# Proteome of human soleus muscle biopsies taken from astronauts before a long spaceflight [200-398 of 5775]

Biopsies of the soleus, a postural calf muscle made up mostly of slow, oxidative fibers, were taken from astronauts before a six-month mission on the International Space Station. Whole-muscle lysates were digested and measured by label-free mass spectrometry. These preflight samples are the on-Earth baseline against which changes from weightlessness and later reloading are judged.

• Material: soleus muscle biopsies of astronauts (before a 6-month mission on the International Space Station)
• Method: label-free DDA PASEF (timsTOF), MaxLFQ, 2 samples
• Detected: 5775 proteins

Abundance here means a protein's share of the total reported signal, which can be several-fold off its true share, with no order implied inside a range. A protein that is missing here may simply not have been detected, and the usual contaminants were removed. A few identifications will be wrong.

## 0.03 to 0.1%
• A2M Alpha-2-macroglobulin [P01023]
• AAMDC Mth938 domain-containing protein [Q9H7C9]
• ABRAXAS2 BRISC complex subunit Abraxas 2 [Q15018]
• ACAA2 3-ketoacyl-CoA thiolase, mitochondrial [P42765]
• ACADS Short-chain specific acyl-CoA dehydrogenase, mitochondrial [P16219]
• ACSL1 Long-chain-fatty-acid--CoA ligase 1 [P33121]
• ACTA2/ACTG2 Actin, aortic smooth muscle [P62736]
• ADSS1 Adenylosuccinate synthetase isozyme 1 [Q8N142]
• AGL Glycogen debranching enzyme [P35573]
• AGO1 Protein argonaute-1 [Q9UL18]
• AGPS Alkyldihydroxyacetonephosphate synthase, peroxisomal [O00116]
• AK3 GTP:AMP phosphotransferase AK3, mitochondrial [Q9UIJ7]
• ANXA5 Annexin A5 [P08758]
• ANXA6 Annexin A6 [P08133]
• APEH Acylamino-acid-releasing enzyme [P13798]
• APOO MICOS complex subunit MIC26 [Q9BUR5]
• ASL Argininosuccinate lyase [P04424]
• ATP13A3 Polyamine-transporting ATPase 13A3 [Q9H7F0]
• ATP2C1 Calcium-transporting ATPase type 2C member 1 [P98194]
• ATP5PF ATP synthase peripheral stalk subunit F6, mitochondrial [P18859]
• ATP5PO ATP synthase peripheral stalk subunit OSCP, mitochondrial [P48047]
• BAG3 BAG family molecular chaperone regulator 3 [O95817]
• BLVRB Flavin reductase (NADPH) [P30043]
• C4orf50 Uncharacterized protein C4orf50 [Q6ZRC1]
• CALM3/CALM2/CALM1 Calmodulin-3 [P0DP25]
• CAPN5 Calpain-5 [O15484]
• CASQ2 Calsequestrin-2 [O14958]
• CAT Catalase [P04040]
• CAV1 Caveolin-1 [Q03135]
• CAVIN1 Caveolae-associated protein 1 [Q6NZI2]
• CDC42EP1 Cdc42 effector protein 1 [Q00587]
• CHCHD3 MICOS complex subunit MIC19 [Q9NX63]
• CISD1 CDGSH iron-sulfur domain-containing protein 1 [Q9NZ45]
• COL1A1 Collagen alpha-1(I) chain [P02452]
• COMMD7 COMM domain-containing protein 7 [Q86VX2]
• COQ8A Atypical kinase COQ8A, mitochondrial [Q8NI60]
• COX6A2 Cytochrome c oxidase subunit 6A2, mitochondrial [Q02221]
• COX7A2 Cytochrome c oxidase subunit 7A2, mitochondrial [P14406]
• CPT1B Carnitine O-palmitoyltransferase 1, muscle isoform [Q92523]
• CRAT Carnitine O-acetyltransferase [P43155]
• CROCC Rootletin [Q5TZA2]
• CSNK2A2 Casein kinase II subunit alpha' [P19784]
• CSTB Cystatin-B [P04080]
• DCN Decorin [P07585]
• DDB1 DNA damage-binding protein 1 [Q16531]
• DECR1 2,4-dienoyl-CoA reductase [(3E)-enoyl-CoA-producing], mitochondrial [Q16698]
• DHODH Dihydroorotate dehydrogenase (quinone), mitochondrial [Q02127]
• DIXDC1 Dixin [Q155Q3]
• DLAT Dihydrolipoyllysine-residue acetyltransferase component of pyruvate dehydrogenase complex, mitochondrial [P10515]
• DLST Dihydrolipoyllysine-residue succinyltransferase component of 2-oxoglutarate dehydrogenase complex, mitochondrial [P36957]
• DNAH1 Dynein axonemal heavy chain 1 [Q9P2D7]
• DVL2 Segment polarity protein dishevelled homolog DVL-2 [O14641]
• ECHS1 Enoyl-CoA hydratase, mitochondrial [P30084]
• ECI1 Enoyl-CoA delta isomerase 1, mitochondrial [P42126]
• EPHX1 Epoxide hydrolase 1 [P07099]
• ESD S-formylglutathione hydrolase [P10768]
• ETFB Electron transfer flavoprotein subunit beta [P38117]
• FABP4 Fatty acid-binding protein, adipocyte [P15090]
• FABP5 Fatty acid-binding protein 5 [Q01469]
• FAM162A Protein FAM162A [Q96A26]
• FBXO9 F-box only protein 9 [Q9UK97]
• FHOD1 FH1/FH2 domain-containing protein 1 [Q9Y613]
• FKBP3 Peptidyl-prolyl cis-trans isomerase FKBP3 [Q00688]
• FRMD4A FERM domain-containing protein 4A [Q9P2Q2]
• FTH1 Ferritin heavy chain [P02794]
• GDI1 Rab GDP dissociation inhibitor alpha [P31150]
• GOLGA4 Golgin subfamily A member 4 [Q13439]
• GPD1L Glycerol-3-phosphate dehydrogenase 1-like protein [Q8N335]
• GRHPR Glyoxylate reductase/hydroxypyruvate reductase [Q9UBQ7]
• GSTK1 Glutathione S-transferase kappa 1 [Q9Y2Q3]
• GSTM2 Glutathione S-transferase Mu 2 [P28161]
• GSTO1 Glutathione S-transferase omega-1 [P78417]
• GSTP1 Glutathione S-transferase P [P09211]
• H2AC20/H2AC18 Histone H2A type 2-C [Q16777]
• HADH Hydroxyacyl-coenzyme A dehydrogenase, mitochondrial [Q16836]
• HCCS Holocytochrome c-type synthase [P53701]
• HCFC1 Host cell factor 1 [P51610]
• HIBADH 3-hydroxyisobutyrate dehydrogenase, mitochondrial [P31937]
• HINT1 Adenosine 5'-monophosphoramidase HINT1 [P49773]
• HOMER3 Homer protein homolog 3 [Q9NSC5]
• HP Haptoglobin [P00738]
• HSPA2 Heat shock-related 70 kDa protein 2 [P54652]
• HSPA5 Endoplasmic reticulum chaperone BiP [P11021]
• HSPA9 Stress-70 protein, mitochondrial [P38646]
• IARS2 Isoleucine--tRNA ligase, mitochondrial [Q9NSE4]
• IFI16 Gamma-interferon-inducible protein 16 [Q16666]
• IFT74 Intraflagellar transport protein 74 homolog [Q96LB3]
• IGHG1 Immunoglobulin heavy constant gamma 1 [P01857]
• ING5 Inhibitor of growth protein 5 [Q8WYH8]
• IQGAP2 Ras GTPase-activating-like protein IQGAP2 [Q13576]
• KGD4 Alpha-ketoglutarate dehydrogenase component 4 [P82909]
• KRT18 Keratin, type I cytoskeletal 18 [P05783]
• LARS1 Leucine--tRNA ligase, cytoplasmic [Q9P2J5]
• LGALS1 Galectin-1 [P09382]
• LMCD1 LIM and cysteine-rich domains protein 1 [Q9NZU5]
• LMNA Prelamin-A/C [P02545]
• LUM Lumican [P51884]
• MAP1B Microtubule-associated protein 1B [P46821]
• MAP3K7 Mitogen-activated protein kinase kinase kinase 7 [O43318]
• MAPK12 Mitogen-activated protein kinase 12 [P53778]
• MED1 Mediator of RNA polymerase II transcription subunit 1 [Q15648]
• MRPL27 Large ribosomal subunit protein bL27m [Q9P0M9]
• MT-ATP8 ATP synthase F(0) complex subunit 8 [P03928]
• MT-CYB Cytochrome b [P00156]
• MYH13 Myosin-13 [Q9UKX3]
• MYH16 Putative uncharacterized protein MYH16 [Q9H6N6]
• MYH3 Myosin-3 [P11055]
• MYH4 Myosin-4 [Q9Y623]
• MYH8 Myosin-8 [P13535]
• MYLK2 Myosin light chain kinase 2, skeletal/cardiac muscle [Q9H1R3]
• MYO5A Unconventional myosin-Va [Q9Y4I1]
• MYOZ2 Myozenin-2 [Q9NPC6]
• NDRG2 Protein NDRG2 [Q9UN36]
• NDUFA10 NADH dehydrogenase [ubiquinone] 1 alpha subcomplex subunit 10, mitochondrial [O95299]
• NDUFA11 NADH dehydrogenase [ubiquinone] 1 alpha subcomplex subunit 11 [Q86Y39]
• NDUFA13 NADH dehydrogenase [ubiquinone] 1 alpha subcomplex subunit 13 [Q9P0J0]
• NDUFA5 NADH dehydrogenase [ubiquinone] 1 alpha subcomplex subunit 5 [Q16718]
• NDUFA7 NADH dehydrogenase [ubiquinone] 1 alpha subcomplex subunit 7 [O95182]
• NDUFAB1 Acyl carrier protein [I3L505]
• NDUFB5 NADH dehydrogenase [ubiquinone] 1 beta subcomplex subunit 5, mitochondrial [O43674]
• NDUFS2 NADH dehydrogenase [ubiquinone] iron-sulfur protein 2, mitochondrial [O75306]
• NDUFS3 NADH dehydrogenase [ubiquinone] iron-sulfur protein 3, mitochondrial [O75489]
• NDUFS4 NADH dehydrogenase [ubiquinone] iron-sulfur protein 4, mitochondrial [O43181]
• NDUFS6 NADH dehydrogenase [ubiquinone] iron-sulfur protein 6, mitochondrial [O75380]
• NDUFV2 NADH dehydrogenase [ubiquinone] flavoprotein 2, mitochondrial [P19404]
• NIPSNAP3B Protein NipSnap homolog 3B [Q9BS92]
• NME2 Nucleoside diphosphate kinase B [P22392]
• NT5C3A Cytosolic 5'-nucleotidase 3A [Q9H0P0]
• OBSCN Obscurin [Q5VST9]
• OGDH 2-oxoglutarate dehydrogenase complex component E1 [Q02218]
• ORC3 Origin recognition complex subunit 3 [Q9UBD5]
• OSBPL5 Oxysterol-binding protein-related protein 5 [Q9H0X9]
• P4HB Protein disulfide-isomerase [P07237]
• PCDH18 Protocadherin-18 [Q9HCL0]
• PDHX Pyruvate dehydrogenase protein X component, mitochondrial [O00330]
• PGM1 Phosphoglucomutase-1 [P36871]
• PHPT1 14 kDa phosphohistidine phosphatase [Q9NRX4]
• PLCD4 1-phosphatidylinositol 4,5-bisphosphate phosphodiesterase delta-4 [Q9BRC7]
• PLEC Plectin [Q15149]
• PLPBP Pyridoxal phosphate homeostasis protein [O94903]
• POLG DNA polymerase subunit gamma-1 [P54098]
• PPL Periplakin [O60437]
• PPM1F Protein phosphatase 1F [P49593]
• PPP2R5C Serine/threonine-protein phosphatase 2A 56 kDa regulatory subunit gamma isoform [Q13362]
• PRDX6 Peroxiredoxin-6 [P30041]
• PSIP1 PC4 and SFRS1-interacting protein [O75475]
• PSMB4 Proteasome subunit beta type-4 [P28070]
• PSMD2 26S proteasome non-ATPase regulatory subunit 2 [Q13200]
• PSME1 Proteasome activator complex subunit 1 [Q06323]
• PTGR2 Prostaglandin reductase 2 [Q8N8N7]
• PTPN23 Tyrosine-protein phosphatase non-receptor type 23 [Q9H3S7]
• PTPRJ Receptor-type tyrosine-protein phosphatase eta [Q12913]
• PUF60 Poly(U)-binding-splicing factor PUF60 [Q9UHX1]
• RAB2A Ras-related protein Rab-2A [P61019]
• RDX Radixin [P35241]
• RTN4 Reticulon-4 [Q9NQC3]
• RYR1 Ryanodine receptor 1 [P21817]
• S100A1 Protein S100-A1 [P23297]
• SAMM50 Sorting and assembly machinery component 50 homolog [Q9Y512]
• SCIN Scinderin [Q9Y6U3]
• SDHB Succinate dehydrogenase [ubiquinone] iron-sulfur subunit, mitochondrial [P21912]
• SELENBP1 Methanethiol oxidase [Q13228]
• SERPINA1 Alpha-1-antitrypsin [P01009]
• SH3BGR SH3 domain-binding glutamic acid-rich protein [P55822]
• SHMT2 Serine hydroxymethyltransferase, mitochondrial [P34897]
• SLC25A11 Mitochondrial 2-oxoglutarate/malate carrier protein [Q02978]
• SLC25A3 Solute carrier family 25 member 3 [Q00325]
• SMCHD1 Structural maintenance of chromosomes flexible hinge domain-containing protein 1 [A6NHR9]
• SMTNL1 Smoothelin-like protein 1 [A8MU46]
• SND1 Staphylococcal nuclease domain-containing protein 1 [Q7KZF4]
• SRL Sarcalumenin [Q86TD4]
• SSBP1 Single-stranded DNA-binding protein, mitochondrial [Q04837]
• ST18 Suppression of tumorigenicity 18 protein [O60284]
• SUCLG1 Succinate--CoA ligase [ADP/GDP-forming] subunit alpha, mitochondrial [P53597]
• SULT2B1 Sulfotransferase 2B1 [O00204]
• SYNPO2 Synaptopodin-2 [Q9UMS6]
• SYPL2 Synaptophysin-like protein 2 [Q5VXT5]
• THEMIS2 Protein THEMIS2 [Q5TEJ8]
• TMOD4 Tropomodulin-4 [Q9NZQ9]
• TMSB4X Thymosin beta-4 [P62328]
• TOM1 Target of Myb1 membrane trafficking protein [O60784]
• TOP2B DNA topoisomerase 2-beta [Q02880]
• TPT1 Translationally-controlled tumor protein [P13693]
• TRIM38 E3 ubiquitin-protein ligase TRIM38 [O00635]
• TUBA1C Tubulin alpha-1C chain [Q9BQE3]
• TUBB3 Tubulin beta-3 chain [Q13509]
• TUBB4B Tubulin beta-4B chain [P68371]
• TUFM Elongation factor Tu, mitochondrial [P49411]
• TXN Thioredoxin [P10599]
• UBR2 E3 ubiquitin-protein ligase UBR2 [Q8IWV8]
• UGDH UDP-glucose 6-dehydrogenase [O60701]
• UGP2 UTP--glucose-1-phosphate uridylyltransferase [Q16851]
• UQCR10 Cytochrome b-c1 complex subunit 9 [Q9UDW1]
• UQCRH Cytochrome b-c1 complex subunit 6, mitochondrial [P07919]
• UQCRQ Cytochrome b-c1 complex subunit 8 [O14949]
• USP48 Ubiquitin carboxyl-terminal hydrolase 48 [Q86UV5]
• WWTR1 WW domain-containing transcription regulator protein 1 [Q9GZV5]
• YWHAH 14-3-3 protein eta [Q04917]
• YWHAZ 14-3-3 protein zeta/delta [P63104]